PC 18:2_20:5

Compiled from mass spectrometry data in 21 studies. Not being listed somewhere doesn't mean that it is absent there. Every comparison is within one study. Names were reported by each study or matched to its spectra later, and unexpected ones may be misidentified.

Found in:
  blood plasma (Homo sapiens) | 6 studies
  blood plasma (Mus musculus) | 3 studies
  heart (Mus musculus) | 2 studies
  dried blood spots (Homo sapiens) | 1 study
  blood serum (Homo sapiens) | 1 study
  MCF-7 cells (Homo sapiens) | 1 study
  A549 cells (Homo sapiens) | 1 study
  HT-1080 cells (Homo sapiens) | 1 study
  liver (Macaca fascicularis) | 1 study
  blood serum (Macaca fascicularis) | 1 study
  hepatic portal vein serum (Macaca fascicularis) | 1 study
  adrenal gland (Mus musculus) | 1 study
  brown adipose tissue (Mus musculus) | 1 study
  kidney (Mus musculus) | 1 study
  small intestine (Mus musculus) | 1 study
  liver (Mus musculus) | 1 study
  heart ventricle (Mus musculus) | 1 study
  white adipose tissue (Myotis lucifugus) | 1 study
  blood plasma (Rattus norvegicus) | 1 study
  optic tectum (Xenopus laevis) | 1 study

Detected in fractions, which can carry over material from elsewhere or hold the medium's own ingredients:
  skeletal muscle, mitochondria (Homo sapiens) | 1 study

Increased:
  kidney of 8-10 week old male C57BL/6J mice | Fads2 knockout vs wild type | 2.7-fold (n=3)

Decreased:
  blood plasma of rats fed a high-fat diet vs blood plasma of rats fed a low-fat control diet | high-fat diet vs low-fat control diet, before meal | 9.3-fold (n=10)
  blood plasma of rats fed a high-fat diet vs blood plasma of rats fed a low-fat control diet | high-fat diet vs low-fat control diet, after meal | 14-fold (n=10)
  blood plasma of 26-week-old female mice | alkylglycerol diet vs standard chow, in dilated cardiomyopathy | 2.6-fold (n=7)
  blood plasma of 26-week-old female mice | alkylglycerol diet vs standard chow, in non-transgenic mice | 2.6-fold (n=11)
  blood plasma of 26-week-old male mice | alkylglycerol diet vs standard chow, in dilated cardiomyopathy | 2.3-fold (n=8)
  ventricles of approximately 20-week-old female FVB/N mice | dnPI3K transgene (homozygous) vs non-transgenic, females | 1.8-fold (n=11)
  ventricles of approximately 20-week-old male FVB/N mice | dnPI3K transgene (homozygous) vs non-transgenic, males | 1.8-fold (n=7)
  ventricles of approximately 20-week-old male FVB/N mice | dnPI3K transgene (heterozygous) vs non-transgenic, males | 1.6-fold (n=10)